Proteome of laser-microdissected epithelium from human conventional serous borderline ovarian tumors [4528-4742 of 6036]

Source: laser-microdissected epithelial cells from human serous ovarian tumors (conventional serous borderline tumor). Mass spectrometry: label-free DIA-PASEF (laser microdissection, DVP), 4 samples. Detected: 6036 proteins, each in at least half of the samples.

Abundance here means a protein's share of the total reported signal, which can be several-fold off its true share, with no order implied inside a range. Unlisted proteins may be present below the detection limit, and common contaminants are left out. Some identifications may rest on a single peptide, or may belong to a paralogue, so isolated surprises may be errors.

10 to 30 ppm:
gene_name	description
ABHD6	Monoacylglycerol lipase ABHD6
ADO	2-aminoethanethiol dioxygenase
AFM	Afamin
AKAP8	A-kinase anchor protein 8
AKT2	RAC-beta serine/threonine-protein kinase
ALG5	Dolichyl-phosphate beta-glucosyltransferase
ALG9	Alpha-1,2-mannosyltransferase ALG9
AMFR	E3 ubiquitin-protein ligase AMFR
ANAPC1	Anaphase-promoting complex subunit 1
ARHGEF16	Rho guanine nucleotide exchange factor 16
ARMC9	LisH domain-containing protein ARMC9
ARVCF	Splicing regulator ARVCF
ASPSCR1	Tether containing UBX domain for GLUT4
ATXN3	Ataxin-3
BBS7	BBSome complex member BBS7
BCL9L	B-cell CLL/lymphoma 9-like protein
BCR	Breakpoint cluster region protein
BET1L	BET1-like protein
BICD1	Protein bicaudal D homolog 1
BLOC1S4	Biogenesis of lysosome-related organelles complex 1 subunit 4
BORCS5	BLOC-1-related complex subunit 5
BSCL2	Seipin
BTAF1	TATA-binding protein-associated factor 172
C1QB	Complement C1q subcomponent subunit B
C2CD2L	Phospholipid transfer protein C2CD2L
CAP2	Adenylyl cyclase-associated protein 2
CASP6	Caspase-6
CBX6	Chromobox protein homolog 6
CCDC170	Coiled-coil domain-containing protein 170
CCDC97	Coiled-coil domain-containing protein 97
CDK13	Cyclin-dependent kinase 13
CEBPB	CCAAT/enhancer-binding protein beta
CENPB	Major centromere autoantigen B
CEP128	Centrosomal protein of 128 kDa
CETN3	Centrin-3
CFAP58	Cilia- and flagella-associated protein 58
CHGA	Chromogranin-A
CLCN7	H(+)/Cl(-) exchange transporter 7
CLK2	Dual specificity protein kinase CLK2
CNOT6L	CCR4-NOT transcription complex subunit 6-like
COL6A6	Collagen alpha-6(VI) chain
COMMD3	COMM domain-containing protein 3
CTTNBP2NL	CTTNBP2 N-terminal-like protein
CUSTOS	Protein CUSTOS
CYB561	Transmembrane ascorbate-dependent reductase CYB561
CYBB	NADPH oxidase 2
DCTD	Deoxycytidylate deaminase
DCUN1D4	DCN1-like protein 4
DDX60	Probable ATP-dependent RNA helicase DDX60
DENND5B	DENN domain-containing protein 5B
DGKA	Diacylglycerol kinase alpha
DHRS3	Short-chain dehydrogenase/reductase 3
DHX40	Probable ATP-dependent RNA helicase DHX40
DIP2A	Disco-interacting protein 2 homolog A
DLGAP4	Disks large-associated protein 4
DMAC2L	ATP synthase subunit s, mitochondrial
DNAJB12	DnaJ homolog subfamily B member 12
DPY19L3	Protein C-mannosyl-transferase DPY19L3
DYRK1A	Dual specificity tyrosine-phosphorylation-regulated kinase 1A
EFNB1	Ephrin-B1
ELP2	Elongator complex protein 2
ERCC4	DNA repair endonuclease XPF
ERGIC2	Endoplasmic reticulum-Golgi intermediate compartment protein 2
FAM168A	Protein FAM168A
FASTKD5	FAST kinase domain-containing protein 5, mitochondrial
FZD6	Frizzled-6
GABARAPL1	Gamma-aminobutyric acid receptor-associated protein-like 1
GALC	Galactocerebrosidase
GCFC2	Intron Large complex component GCFC2
GDE1	Glycerophosphodiester phosphodiesterase 1
GGH	Gamma-glutamyl hydrolase
GK	Glycerol kinase
GLRX5	Glutaredoxin-related protein 5, mitochondrial
GOLGA7	Golgin subfamily A member 7
GPHN	Gephyrin
HEPACAM2	HEPACAM family member 2
IDUA	Alpha-L-iduronidase
IFI35	Interferon-induced 35 kDa protein
IFT22	Intraflagellar transport protein 22 homolog
IGHV3-7	Immunoglobulin heavy variable 3-7
INTS14	Integrator complex subunit 14
INTS4	Integrator complex subunit 4
IPO8	Importin-8
IRS2	Insulin receptor substrate 2
ISY1	Pre-mRNA-splicing factor ISY1 homolog
ITGB3	Integrin beta-3
JUNB	Transcription factor JunB
KAT7	Histone acetyltransferase KAT7
KCTD18	BTB/POZ domain-containing protein KCTD18
KDELR1	ER lumen protein-retaining receptor 1
LDHAL6A	L-lactate dehydrogenase A-like 6A
LETMD1	LETM1 domain-containing protein 1
LIAT1	Protein LIAT1
LIMCH1	LIM and calponin homology domains-containing protein 1
LRRC1	Leucine-rich repeat-containing protein 1
LRSAM1	E3 ubiquitin-protein ligase LRSAM1
LUC7L	Putative RNA-binding protein Luc7-like 1
LZIC	Protein LZIC
MAB21L4	Protein mab-21-like 4
MAN2A1	Alpha-mannosidase 2
MAN2B1	Lysosomal alpha-mannosidase
MAP3K6	Mitogen-activated protein kinase kinase kinase 6
MBOAT2	Membrane-bound glycerophospholipid O-acyltransferase 2
MDM1	Nuclear protein MDM1
MED1	Mediator of RNA polymerase II transcription subunit 1
METTL5	rRNA N(6)-adenosine-methyltransferase METTL5
MGLL	Monoglyceride lipase
MICAL1	[F-actin]-monooxygenase MICAL1
MICAL2	[F-actin]-monooxygenase MICAL2
MID1	E3 ubiquitin-protein ligase Midline-1
MINK1	Misshapen-like kinase 1
MON2	Protein MON2 homolog
MORC3	MORC family CW-type zinc finger protein 3
MPP7	MAGUK p55 subfamily member 7
MRPL34	Large ribosomal subunit protein bL34m
MRPS33	Small ribosomal subunit protein mS33
MT-ND6	NADH-ubiquinone oxidoreductase chain 6
MTA3	Metastasis-associated protein MTA3
MTMR9	Myotubularin-related protein 9
MVK	Mevalonate kinase
NEIL2	Endonuclease 8-like 2
NFATC2IP	NFATC2-interacting protein
NFYB	Nuclear transcription factor Y subunit beta
NPC1	NPC intracellular cholesterol transporter 1
NPHP1	Nephrocystin-1
OSBPL10	Oxysterol-binding protein-related protein 10
OTUD6B	Deubiquitinase OTUD6B
OTULIN	Ubiquitin thioesterase otulin
PANK4	4'-phosphopantetheine phosphatase
PCF11	Pre-mRNA cleavage complex 2 protein Pcf11
PECR	Peroxisomal trans-2-enoyl-CoA reductase
PI4K2A	Phosphatidylinositol 4-kinase type 2-alpha
PIGR	Polymeric immunoglobulin receptor
PLPP3	Phospholipid phosphatase 3
POLG	DNA polymerase subunit gamma-1
PPM1F	Protein phosphatase 1F
PPP1R14B	Protein phosphatase 1 regulatory subunit 14B
PPP2R5E	Serine/threonine-protein phosphatase 2A 56 kDa regulatory subunit epsilon isoform
PPP3CB	Serine/threonine-protein phosphatase 2B catalytic subunit beta isoform
PPWD1	Peptidylprolyl isomerase domain and WD repeat-containing protein 1
PREPL	Prolyl endopeptidase-like
PRKCI	Protein kinase C iota type
PROM2	Prominin-2
RAMAC	RNA guanine-N7 methyltransferase activating subunit
RAP1GDS1	Rap1 GTPase-GDP dissociation stimulator 1
RBBP6	E3 ubiquitin-protein ligase RBBP6
RBCK1	RanBP-type and C3HC4-type zinc finger-containing protein 1
RBFOX2	RNA binding protein fox-1 homolog 2
RBM6	RNA-binding protein 6
RETSAT	All-trans-retinol 13,14-reductase
RIC8B	Chaperone Ric-8B
RPS6KA1	Ribosomal protein S6 kinase alpha-1
RPUSD2	Pseudouridylate synthase RPUSD2
RRAS2	Ras-related protein R-Ras2
SCEL	Sciellin
SDC1	Syndecan-1
SDF2	Stromal cell-derived factor 2
SEC11C	Signal peptidase complex catalytic subunit SEC11C
SETD1A	Histone-lysine N-methyltransferase SETD1A
SLAIN2	SLAIN motif-containing protein 2
SLC12A9	Solute carrier family 12 member 9
SLC39A10	Zinc transporter ZIP10
SLC41A3	Solute carrier family 41 member 3
SLC4A1AP	Kanadaptin
SMURF1	E3 ubiquitin-protein ligase SMURF1
SORBS1	Sorbin and SH3 domain-containing protein 1
SORT1	Sortilin
SPAG7	Sperm-associated antigen 7
SPG7	Mitochondrial inner membrane m-AAA protease component paraplegin
SPRY4	Protein sprouty homolog 4
SPRYD3	SPRY domain-containing protein 3
SRFBP1	Serum response factor-binding protein 1
SRPK2	SRSF protein kinase 2
SSBP2	Single-stranded DNA-binding protein 2
ST6GALNAC2	Alpha-N-acetylgalactosaminide alpha-2,6-sialyltransferase 2
STAM	Signal transducing adapter molecule 1
STX6	Syntaxin-6
SUGP1	SURP and G-patch domain-containing protein 1
SUMF1	Formylglycine-generating enzyme
SURF1	Surfeit locus protein 1
TAF7	Transcription initiation factor TFIID subunit 7
TAPBPL	Tapasin-related protein
TATDN1	Deoxyribonuclease TATDN1
TBC1D10B	TBC1 domain family member 10B
TBC1D8	TBC1 domain family member 8
TBCEL	Tubulin-specific chaperone cofactor E-like protein
TCF20	Transcription factor 20
TENT4A	Terminal nucleotidyltransferase 4A
THBS1	Thrombospondin-1
TLN2	Talin-2
TLR3	Toll-like receptor 3
TMEM100	Transmembrane protein 100
TMEM263	Transmembrane protein 263
TOR1A	Torsin-1A
TPMT	Thiopurine S-methyltransferase
TRAF3IP2	E3 ubiquitin ligase TRAF3IP2
TRAFD1	TRAF-type zinc finger domain-containing protein 1
TRAPPC12	Trafficking protein particle complex subunit 12
TRPM4	Transient receptor potential cation channel subfamily M member 4
TSEN34	tRNA-splicing endonuclease subunit Sen34
TSPAN14	Tetraspanin-14
TTC9	Tetratricopeptide repeat protein 9A
TUSC3	Dolichyl-diphosphooligosaccharide--protein glycosyltransferase subunit TUSC3
UBQLN1	Ubiquilin-1
UCK2	Uridine-cytidine kinase 2
USP19	Ubiquitin carboxyl-terminal hydrolase 19
VILL	Villin-like protein
WAC	WW domain-containing adapter protein with coiled-coil
WDR38	WD repeat-containing protein 38
WDR5	WD repeat-containing protein 5
WDR73	Integrator complex assembly factor WDR73
XIAP	E3 ubiquitin-protein ligase XIAP
ZFP36L1	mRNA decay activator protein ZFP36L1
ZMYND11	Zinc finger MYND domain-containing protein 11
ZNF503	Zinc finger protein 503